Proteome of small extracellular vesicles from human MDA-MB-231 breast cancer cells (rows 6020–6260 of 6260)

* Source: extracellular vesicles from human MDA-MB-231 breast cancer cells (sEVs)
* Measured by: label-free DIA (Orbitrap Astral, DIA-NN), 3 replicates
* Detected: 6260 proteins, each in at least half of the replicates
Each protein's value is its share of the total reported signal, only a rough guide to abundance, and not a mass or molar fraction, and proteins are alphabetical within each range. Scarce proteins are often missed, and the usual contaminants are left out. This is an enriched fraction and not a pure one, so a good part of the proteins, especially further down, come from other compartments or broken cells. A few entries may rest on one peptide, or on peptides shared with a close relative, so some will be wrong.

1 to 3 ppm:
* ABCB9
* ABLIM3
* ACKR3
* AFG1L
* ALDOB
* ALG10
* ALG12
* ALG13
* ALG6
* ALKBH7
* AMFR
* ANO8
* ARHGAP31
* ARHGEF5
* ASF1A
* B4GALT6
* BCKDHA
* BTBD2
* BTD
* C6orf136
* CACUL1
* CARD10
* CCDC127
* CDC25C
* CDKN2C
* CDS2
* CERS6
* CHST10
* CLIP2
* CLN6
* COA7
* COQ5
* COQ9
* CPA4
* CPVL
* CREG1
* CST2
* CTCF
* DDIT4
* DENND4A
* DEPDC1B
* DES
* DHRS13
* DHTKD1
* DIPK1A
* DISP1
* DNAJC17
* DNPH1
* DPY19L3
* DYNC2LI1
* E2F4
* EEF2K
* EHHADH
* ENTR1
* ERO1B
* ETFDH
* FABP1
* FAHD1
* FASTKD1
* FBXO21
* FBXO30
* G6PC3
* GATC
* GJA3
* GLRX5
* GNPDA2
* GPAM
* GPN1
* GPT2
* GRPEL2
* GTF2H3
* GUK1
* HACL1
* HAUS7
* HYCC2
* HYPK
* IFT57
* IL17RC
* IL32
* INCENP
* ITPRID2
* ITPRIP
* KALRN
* KDM6A
* LHPP
* LPCAT4
* MAFF
* MAL2
* MAN2C1
* MAPK7
* MEF2D
* MELK
* MRPL16
* MRPL27
* MRPL28
* MRPS15
* MRRF
* MSRA
* MTERF3
* MXRA8
* MYH14
* MYH4
* NCCRP1
* NDUFA12
* NDUFAF6
* NIPA2
* NKIRAS1
* NOSIP
* NRROS
* NUDT6
* NUDT8
* NUP58
* OASL
* OSBPL11
* OSBPL5
* OXTR
* PAAT
* PARP10
* PCBD2
* PEX13
* PEX14
* PHF19
* PIGL
* PIN1
* PKN3
* POLG
* POLG2
* POLR2E
* POMT1
* PRORP
* PSMB10
* PTK2B
* PTMA
* QRSL1
* RAB5IF
* RASSF7
* RDH10
* RIDA
* RMI1
* RNF217
* RTN4IP1
* S100A14
* SEC61A2
* SEMA4D
* SH3BP5L
* SH3RF2
* SHROOM2
* SIAE
* SIGMAR1
* SKIC2
* SLC10A3
* SLC36A4
* SLC39A13
* SLC49A3
* SLC67A1
* SLU7
* SMIM1
* SMYD4
* SOWAHC
* SP1
* SSTR2
* SYNE3
* TAGLN3
* TECPR1
* TICAM2
* TLCD4
* TMEM258
* TMEM39B
* TMEM41B
* TMTC3
* TMUB1
* TNFAIP8
* TRIM36
* TRIM44
* TRMT2B
* TRUB2
* TWNK
* TYW3
* UBE2J1
* UBIAD1
* UBXN4
* UCK1
* UNC13B
* UPF3B
* UROC1
* USF1
* VSIR
* WDR91
* XK
* XPNPEP3
* YOD1
* ZCCHC3

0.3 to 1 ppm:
* ADIPOR2
* AKAP5
* ARHGEF26
* BARGIN
* CBR4
* CLN8
* CMTM3
* CMTM8
* COQ3
* CREBBP
* CRELD1
* CTSS
* CXCR4
* DCAKD
* DMAC1
* FXYD5
* GAN
* GMIP
* GPR180
* KATNBL1
* LYRM4
* MASTL
* MICALL2
* MMP24OS
* NFKBIE
* NIPA1
* NLRX1
* NSUN4
* OXNAD1
* PEDS1
* PMS1
* PNO1
* PORCN
* PRELID2
* PRKACA
* PTEN
* PTGR3
* SDF2
* SLC35G2
* SMIM12
* SPHK2
* STN1
* TAF4
* TBPL1
* TLCD1
* TMBIM6
* TMEM120A
* TMEM68
* USP16